## Dmel\CG9784, Uncharacterized protein, isoform C, Drosophila melanogaster [M9PHS8]

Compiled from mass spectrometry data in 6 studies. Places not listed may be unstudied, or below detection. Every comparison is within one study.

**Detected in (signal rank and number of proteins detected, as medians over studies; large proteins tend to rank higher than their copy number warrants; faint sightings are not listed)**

- head; no. 1800 of 5100 (2 studies, 1300 to 2300)
- prepupa; no. 2100 of 6900 (1 study)
- larva; no. 2300 of 5100 (2 studies, 2000 to 2500)
- testis; no. 2800 of 5700 (1 study)

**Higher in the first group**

- P. entomophila infection (16 h) vs uninfected — dissected guts of adult female Drosophila melanogaster — 1.8-fold (n=5)